## Speckle targeted PIP5K1A-regulated poly(A) polymerase (tut1), Danio rerio

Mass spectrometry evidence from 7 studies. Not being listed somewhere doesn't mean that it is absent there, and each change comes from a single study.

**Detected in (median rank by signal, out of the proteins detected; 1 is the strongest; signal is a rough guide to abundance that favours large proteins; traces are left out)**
  retina  #480 of 1300 (1 study)
  sperm  #1300 of 4700 (1 study)
  embryo  #2300 of 5700 (2 studies, 1400 to 3100)
  PAC2 cells  #2700 of 6400 (1 study)
  larva  #3900 of 6000 (1 study)
  larval trunk  #4400 of 6800 (1 study)